Small ribosomal subunit protein uS10 (rpsJ) in Akkermansia muciniphila

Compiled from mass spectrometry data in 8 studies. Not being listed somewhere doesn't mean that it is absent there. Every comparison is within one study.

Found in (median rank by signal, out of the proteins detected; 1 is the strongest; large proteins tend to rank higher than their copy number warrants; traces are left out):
cultured cells: rank 120 of 1400 (6 studies, 39 to 800)
feces (Mus musculus with Bacteroides caecimuris with Akkermansia muciniphila): rank 850 of 3900 (1 study)

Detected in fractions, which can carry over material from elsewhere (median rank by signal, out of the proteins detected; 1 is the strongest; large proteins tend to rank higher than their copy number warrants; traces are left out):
cultured cells, extracellular vesicles: rank 26 of 1400 (2 studies, 4 to 48)
cultured cells, EV-free supernatant: rank 81 of 1000 (1 study)

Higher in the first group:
feces of gnotobiotic mice colonized with Bacteroides caecimuris; added Akkermansia muciniphila vs Bacteroides caecimuris alone, in control mice: quantified only in wild type, +Akkermansia (n=6)
feces of gnotobiotic mice colonized with Bacteroides caecimuris; added Akkermansia muciniphila vs Bacteroides caecimuris alone, in Hsp60-deleted mice: quantified only in Hsp60 deletion, +Akkermansia (n=6)